## Stromal cell-derived factor 2-like protein (LOC107906839), Gossypium hirsutum [A0A1U8JGR9]

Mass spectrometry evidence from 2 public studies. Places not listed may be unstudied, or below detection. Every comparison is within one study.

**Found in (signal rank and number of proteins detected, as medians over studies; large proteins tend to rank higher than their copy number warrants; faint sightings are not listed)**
  mature pollen: #580 of 4400 (1 study)
  pollen, uninucleate microspore stage: #720 of 4400 (1 study)
  pollen, tetrad stage: #800 of 4400 (1 study)
  pollen: #380 of 810 (1 study)
  pollen, binucleate microspore stage: #1300 of 4500 (1 study)
  leaf: #1700 of 3000 (1 study)